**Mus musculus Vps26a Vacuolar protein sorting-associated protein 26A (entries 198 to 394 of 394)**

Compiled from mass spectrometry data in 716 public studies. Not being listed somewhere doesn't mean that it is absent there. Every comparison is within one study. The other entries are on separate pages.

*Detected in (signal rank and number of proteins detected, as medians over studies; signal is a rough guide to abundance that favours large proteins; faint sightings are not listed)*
* bone marrow pro/pre-B cells [no. 1500 of 4200 (1 study)]
* brain endothelial cells [no. 1600 of 4900 (4 studies, 910 to 1800)]
* heart left ventricle [no. 1500 of 4200 (5 studies, 500 to 1700)]
* back skin dermis [no. 990 of 1900 (1 study)]
* cerebellum [no. 1800 of 6000 (7 studies, 1100 to 2500)]
* colon (Mus musculus with Citrobacter rodentium) [no. 1600 of 4700 (1 study)]
* lung tumor [no. 1700 of 5000 (2 studies, 1100 to 2200)]
* thalamus [no. 2200 of 8800 (1 study)]
* muscle satellite cells [no. 1200 of 2700 (1 study)]
* cerebrospinal fluid [no. 1200 of 2800 (1 study)]
* skin [no. 1200 of 2600 (4 studies, 1100 to 1500)]
* cardiac outflow tract [no. 1900 of 6200 (1 study)]
* forearm bone [no. 1900 of 6400 (1 study)]
* colon epithelial cells [no. 1800 of 5800 (4 studies, 920 to 3300)]
* Ba/F3 cells [no. 1700 of 4900 (3 studies, 1600 to 2400)]
* γδT17 cells [no. 1900 of 6100 (1 study)]
* posterior presomitic mesoderm [no. 2100 of 7400 (1 study)]
* olfactory bulb [no. 1800 of 5200 (2 studies, 1700 to 1800)]
* MIN6 cells [no. 1800 of 5600 (2 studies, 1500 to 2200)]
* prefrontal cortex [no. 1800 of 5600 (4 studies, 1200 to 2500)]
* kidney medullary cells [no. 1600 of 4200 (1 study)]
* kidney glomerulus [no. 2300 of 8800 (1 study)]
* bone marrow neutrophils [no. 1600 of 4100 (2 studies, 1200 to 1900)]
* MH22a cells [no. 2000 of 6300 (1 study)]
* cecum [no. 1600 of 4200 (1 study)]
* activated CD4+ T cells [no. 1700 of 4800 (1 study)]
* alveolar type 2 cells [no. 1500 of 3700 (1 study)]
* brainstem [no. 1800 of 5000 (2 studies, 1500 to 2000)]
* tail tendon [no. 1200 of 2300 (1 study)]
* hippocampal graft (Homo sapiens with Mus musculus) [no. 2200 of 7600 (1 study)]
* cortical GFP-negative cells [no. 1600 of 3900 (2 studies, 1500 to 1700)]
* frontal cortex [no. 1800 of 5400 (2 studies, 1500 to 2200)]
* bone marrow monocytes [no. 1600 of 4100 (1 study)]
* lung tumor-derived cells [no. 1100 of 1800 (1 study)]
* granulosa cells [no. 1400 of 3200 (1 study)]
* naive CD4+ T cells [no. 1600 of 4200 (2 studies, 1400 to 1800)]
* CD8+ T cells [no. 2100 of 6700 (11 studies, middle half 1800 to 2300)]
* kidney (Mus musculus with Mouse kidney parvovirus) [no. 1200 of 2100 (1 study)]
* retina [no. 1900 of 5400 (6 studies, 1500 to 2400)]
* femur [no. 2000 of 6200 (1 study)]
* embryonic cerebral cortex [no. 2000 of 6200 (2 studies, 1400 to 2700)]
* Hoxb8 progenitor cells [no. 1800 of 4800 (1 study)]
* intestinal organoids [no. 1700 of 4600 (3 studies, 1700 to 2000)]
* kidney cortex [no. 1100 of 1700 (2 studies)]
* muscle [no. 1600 of 3500 (2 studies, 1300 to 1800)]
* mixed forebrain culture [no. 1500 of 3300 (1 study)]
* synovial fluid cells [no. 1500 of 3100 (1 study)]
* C2C12 myoblasts [no. 1100 of 1700 (1 study)]
* superior mesenteric artery [no. 1300 of 2400 (1 study)]
* kidney abscess (Mus musculus with Staphylococcus aureus) [no. 1200 of 2100 (1 study)]
* skin fibroblasts [no. 2000 of 5400 (1 study)]
* mIMCD-3 cells [no. 2000 of 5100 (2 studies, 1600 to 2300)]
* retinal progenitor cells [no. 1900 of 4700 (1 study)]
* primary myoblasts [no. 2100 of 6000 (1 study)]
* Hoxb8-derived neutrophils [no. 1700 of 3900 (1 study)]
* pelvis [no. 2200 of 6100 (1 study)]
* colon [no. 1600 of 3400 (11 studies, middle half 1400 to 1800)]
* lens fiber cells [no. 1400 of 2300 (1 study)]
* blood plasma [no. 1400 of 2400 (1 study)]
* tendon [no. 1800 of 3600 (1 study)]
* sublingual gland [no. 1800 of 3900 (1 study)]
* T-cell blasts [no. 1900 of 4100 (1 study)]
* submandibular gland [no. 1900 of 3900 (1 study)]
* T cells [no. 2300 of 6100 (3 studies, 2200 to 3200)]
* Paneth cells [no. 2000 of 4600 (1 study)]
* cytotoxic T cells [no. 2400 of 6600 (5 studies, 2300 to 2500)]
* forepaw [no. 1800 of 3500 (1 study)]
* cortical neurons [no. 2300 of 5500 (7 studies, 980 to 4500)]
* LLC cells [no. 2300 of 5500 (1 study)]
* blood myeloid cells [no. 2400 of 6000 (1 study)]
* back skin [no. 1900 of 3600 (1 study)]
* reticulocytes [no. 1600 of 2500 (1 study)]
* KPK cells [no. 1900 of 3700 (1 study)]
* spinal cord [no. 1800 of 3400 (4 studies, 1200 to 2200)]
* spinal cord neural stem cells [no. 2300 of 5400 (1 study)]
* ventral tegmental area [no. 1900 of 3200 (1 study)]
* Paneth cells (Mus musculus with Salmonella enterica) [no. 2200 of 4600 (1 study)]
* embryo head [no. 2900 of 7400 (1 study)]
* medial prefrontal cortex [no. 1700 of 2400 (1 study)]
* KP-1 cells [no. 2100 of 3600 (1 study)]
* preMegE bone marrow progenitors [no. 2300 of 4200 (1 study)]
* CGR8 cells [no. 2700 of 6000 (1 study)]
* blood basophils [no. 2200 of 3700 (1 study)]
* neural stem cells [no. 2300 of 4000 (3 studies, 1900 to 2900)]
* pancreatic cancer organoids [no. 2600 of 5100 (1 study)]
* fetal liver HSPCs [no. 2200 of 3800 (1 study)]
* naive CD8+ T cells [no. 2500 of 4700 (2 studies, 2000 to 3000)]
* hippocampal CA pyramidal cell layer [no. 2200 of 3800 (1 study)]
* lymph node T cells [no. 3100 of 7000 (1 study)]
* spleen T cells [no. 2100 of 3300 (1 study)]
* gastric epithelial cells [no. 2400 of 4400 (1 study)]
* preCFU-E bone marrow progenitors [no. 2500 of 4400 (1 study)]
* kidney tubules [no. 2900 of 6100 (2 studies, 2800 to 3000)]
* neocortex [no. 2700 of 5100 (1 study)]
* muscle-tendon junction [no. 2200 of 3400 (1 study)]
* CD4+ T cells [no. 3200 of 7100 (7 studies, 2100 to 3800)]
* dentate gyrus granule cell layer [no. 2400 of 3700 (1 study)]
* Y1 cells [no. 2300 of 3400 (1 study)]
* cortical neurons (Mus musculus with West Nile virus) [no. 2800 of 4800 (1 study)]
* Th2 cells [no. 3600 of 7200 (2 studies, 3500 to 3600)]

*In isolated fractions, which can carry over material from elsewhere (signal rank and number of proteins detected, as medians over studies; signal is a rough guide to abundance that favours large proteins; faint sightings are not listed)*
* gonadal white adipocytes, culture medium [no. 200 of 6900 (1 study)]
* fibroblasts, culture medium [no. 170 of 1900 (2 studies, 130 to 220)]
* bone marrow neutrophils, neutrophil extracellular traps (Mus musculus with SFTS virus) [no. 350 of 4200 (1 study)]
* hepatic stellate cells, cytosol [no. 360 of 3100 (1 study)]
* C2C12 cells, cytoplasm [no. 590 of 6900 (1 study)]
* brain microvessels, microvascular fragments [no. 710 of 9100 (1 study)]
* bone marrow-derived macrophages, culture medium [no. 270 of 1200 (1 study)]
* bone marrow-derived macrophages, phagosomes [no. 360 of 2100 (1 study)]
* bone marrow, cytoplasm [no. 690 of 7300 (1 study)]
* cancer-associated fibroblasts, culture medium [no. 470 of 3400 (1 study)]
* bone marrow neutrophils, neutrophil extracellular traps [no. 610 of 4600 (1 study)]
* 9091 pancreatic cancer cells, culture medium [no. 510 of 2700 (1 study)]
* small intestinal epithelial cells, cytosol [no. 730 of 4900 (1 study)]
* E0771 LM2 cells, plasma membrane [no. 650 of 3300 (1 study)]
* pancreatic cancer cells, culture medium [no. 600 of 2800 (1 study)]
* cortical cultures, culture medium (Mus musculus with Human alphaherpesvirus 1) [no. 600 of 2600 (1 study)]
* RAW264.7 cells, phagosomes [no. 680 of 2800 (1 study)]
* MH-S cells, extracellular vesicles [no. 870 of 4300 (1 study)]
* primary hepatocytes, culture medium [no. 720 of 2900 (1 study)]
* bone marrow, membranes [no. 1300 of 8500 (1 study)]
* mesothelial cells, cytosol [no. 900 of 4200 (1 study)]
* dermal microvascular endothelial cells, extracellular vesicles [no. 800 of 3300 (1 study)]
* primary myoblasts, cytoplasm [no. 930 of 3800 (1 study)]
* liver, cytoplasm [no. 1200 of 6600 (1 study)]
* liver, extracellular matrix [no. 810 of 2800 (1 study)]
* embryonic fibroblasts, membranes [no. 930 of 3700 (1 study)]
* hippocampus, cytosol [no. 1400 of 7800 (1 study)]
* astrocytes, culture medium [no. 920 of 3400 (1 study)]
* GT1-7 cells, mitochondria [no. 970 of 3400 (1 study)]
* lung, nuclear extract [no. 1500 of 7400 (1 study)]
* cortical neuron neurites, neurites [no. 1100 of 4500 (1 study)]
* cerebral cortex, synaptosomes [no. 1500 of 8100 (1 study)]
* mesothelial cells, membranes [no. 1400 of 6000 (1 study)]
* heart left ventricle, soluble fraction [no. 1300 of 5500 (1 study)]
* cerebral cortex, cytosol [no. 1600 of 8200 (1 study)]
* hippocampus, synaptosomes [no. 1500 of 6600 (2 studies, 1100 to 1800)]
* hepatic stellate cells, membranes [no. 1100 of 3900 (1 study)]
* cortical neuron soma, soma [no. 1400 of 5800 (1 study)]
* stem cells, chromatin [no. 1300 of 4300 (1 study)]
* striatum, synaptosomes [no. 1800 of 7800 (1 study)]
* heart, membranes [no. 1400 of 4900 (1 study)]
* brain endothelial cells, extracellular vesicles [no. 1400 of 4900 (1 study)]
* kidney, nuclear extract [no. 1700 of 7200 (1 study)]
* cerebral cortex, synaptoneurosomes [no. 2000 of 8600 (1 study)]
* small intestinal epithelial cells, membranes [no. 1900 of 6400 (1 study)]

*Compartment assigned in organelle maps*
* nucleus (UniProt gives cytoplasm and endosome membrane) [RAW264.7 cells]

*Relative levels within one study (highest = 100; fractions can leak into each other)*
* left atrium 100, right atrium 85, right ventricle 60, left ventricle 26
* lung 100, spleen 41, kidney 31, thymus 19
* cultured microglia 100, BV-2 cells 80, microglia 32
* heart 100, gonadal adipose tissue 81, subcutaneous white adipose tissue 81, kidney 54, down to small intestine 28
* paw skin 100, sciatic nerve 78, dorsal root ganglion 61, dorsal spinal cord 35
* fractions of neural stem cells: cytosol 100, whole 52, nucleus 16
* fractions of 4T1 cells: large extracellular vesicles 100, blebbisomes 78, 2800 g pellet 71, small extracellular vesicles 47, down to motile vesicles 37

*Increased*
* aorta of Ldlr-deficient mice | high-fat diet vs regular chow diet, 3 months | 2.7x (n=4)
* cytoplasmic fraction of bone marrow cells from INR leukemic mice co-cultured with bone marrow endothelial cells | Compound 27 Elovl1 inhibitor (5 days) vs vehicle | 1.5x (n=3)
* membrane fraction of bone marrow cells from INR leukemic mice co-cultured with bone marrow endothelial cells | Compound 27 Elovl1 inhibitor (7 days) vs vehicle | 1.8x (n=3)
* mini-gut organoids grown from mouse Lgr5+ intestinal stem cells in Matrigel | differentiated enterocyte-like state (Wnt inhibition with IWP-2) vs crypt-like state (Wnt stimulation with CHIR99021) | 1.5x (n=3)
* mini-gut organoids grown in Matrigel from mouse Lgr5+ intestinal stem cells | differentiated (Wnt inhibition, IWP-2) vs crypt-like (Wnt stimulation, CHIR99021) | 1.5x (n=3)
* cultured primary mouse mast cells | IgE, IL-4 and IL-33 vs untreated | 1.9x (n=4)
* neural stem cells differentiated in culture from mouse E14 embryonic stem cells | Mettl9 knockout vs wild type | 1.9x (n=3)
* mouse NIH-3T3 fibroblasts | valinomycin with oleic acid vs valinomycin alone | quantified only in Valinomycin + oleic acid (n=3)
* pancreatic islets of female mice | beta-cell Vps41 knockout vs floxed control | 1.9x (n=3)
* phagosomes isolated from RAW264.7 mouse macrophages | IFN-γ activation vs resting | 1.7x (n=3)
* retina of dark-reared C57BL/6J mice at about postnatal day 37 | rd10 retinal degeneration vs wild type, both dark-reared | 1.5x (n=4)
* triceps muscle of mice | exercise training vs sedentary | 1.8x (n=5)

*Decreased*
* primary B cells from mouse lymph nodes, activated in culture | LPS + IL-4 stimulation vs naive | 1.6x (n=3)
* blastocysts from C57BL/6J female x PWK/PhJ male mice, cultured in vitro from 8-cell embryos vs full-grown oocytes of C57BL/6J female mice | blastocyst vs full-grown oocyte | 2.1x (n=2)
* CD8 T cells from spleen of mice | Ant2 knockout vs wild type | quantified only in Wild type (n=5)
* EpCAM+ colonic epithelial cells sorted from distal colon of C57BL/6 mice | wild-type C. rodentium-attached cells (6 dpi) vs uninfected | 2.1x (n=3)
* EpCAM+ colonic epithelial cells sorted from distal colon of C57BL/6 mice | CRM12 C. rodentium-attached cells (6 dpi) vs uninfected | 2.1x (n=3)
* mouse embryonic fibroblasts and early iPSC colonies during reprogramming with Yamanaka factors | CYLD-deficient vs wild-type, day 4 of reprogramming | 1.8x (n=3)
* conditioned Opti-MEM medium (secretome) of doxycycline-induced Cas9 mouse embryonic fibroblasts | Dmxl1 and Dmxl2 double knockout vs control sgRNA | 1.7x (n=5)
* mouse embryonic stem cells (E14TG2a) differentiated towards epiblast-like cells | 72 h of epiblast-like cell induction vs untreated | 1.7x (n=4)
* mouse E14Tg2a embryonic stem cells | epiblast-like stem cells (72 h) vs 2iL ground state | 1.7x (n=3)
* epiblast-like cells differentiated for 48 h from mouse J1 embryonic stem cells vs naive mouse J1 embryonic stem cells cultured in 2i/LIF | epiblast-like cells (48 h differentiation) vs naive embryonic stem cells, both wild type | 1.8x (n=3)
* immortalized mouse macrophages with CRISPR MARCKS knockout | LPS (6 h) vs untreated, in MARCKS knockout cells | 1.5x (n=3)
* intestinal epithelial cells isolated from the colon of mice | wild-type Citrobacter rodentium infection vs uninfected | 1.5x (n=2)
* purified monocytic myeloid-derived suppressor cells differentiated ex vivo from bone marrow of C57BL/6 mice vs ex vivo differentiated bone marrow-derived myeloid cells of C57BL/6 mice cultured in B16F0-MCSF conditioned medium | monocytic MDSC vs TAM | 5.1x (n=3)
* mouse NIH-3T3 fibroblasts | valinomycin vs vehicle | quantified only in DMSO control (n=3)
* serum-free conditioned medium of mouse RAW264.7 macrophage cells | DMXAA (4 h) vs DMSO | 2.2x (n=3)

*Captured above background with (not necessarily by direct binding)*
* RIME antibody pull-downs from mouse Neuro-2a cells | anti-ARGLU1 pull-down vs IgG, both vehicle-treated | quantified only in ARGLU1 vehicle (n=2)
* pull-downs with biotinylated peptides from sciatic nerve axoplasm of mice | R3 peptide pull-down vs A3 control peptide pull-down | quantified only in R3 peptide (n=3)
* anti-KLF5 and control IgG immunoprecipitations from mouse trophoblast stem cells | KLF5 antibody pull-down vs IgG control | quantified only in TSC KLF5 (n=3)

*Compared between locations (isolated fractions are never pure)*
* extracellular vesicles from mouse 4T1 breast cancer cells | MoVes vs large EVs | 2.8x lower (n=3)
* Mus musculus | brain capillary fraction vs whole brain lysate | 1.5x lower (n=4)
* Mus musculus | GFP-positive interneurons vs GFP-negative cells, both sham | 2.8x lower (n=6)
* Mus musculus | dorsal spinal cord vs dorsal root ganglia | 1.7x lower (n=6)
* Mus musculus | kidney vs brain | 1.3x higher (n=2)
* heart tissue of mice | left atrium vs left ventricle | 3.8x higher (n=3)
* Mus musculus | lung vs kidney | 2.8x higher (n=3)
* mouse neural stem cells | nucleus vs whole cell input | 3.2x lower (n=4)
* mouse neural stem cells | nucleus vs cytosol | 6.2x lower (n=4)
* Mus musculus | sorted mast cells vs total peritoneal exudate cells | 2.1x higher (n=6)
* Mus musculus T-cell blasts | exosomes vs parental cell lysate | 6.9x lower (n=3)
* Mus musculus | thymus vs spleen | 2.5x lower (n=3)

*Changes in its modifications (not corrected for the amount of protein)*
* S315 phosphorylation (P40336): mouse 3T3-L1 adipocytes differentiated in culture | dexamethasone vs untreated, both insulin-stimulated | 6.4x lower (n=4)
* S315 phosphorylation (P40336): mouse 3T3-L1 adipocytes differentiated in culture | dexamethasone vs untreated, both unstimulated | 4.5x lower (n=4)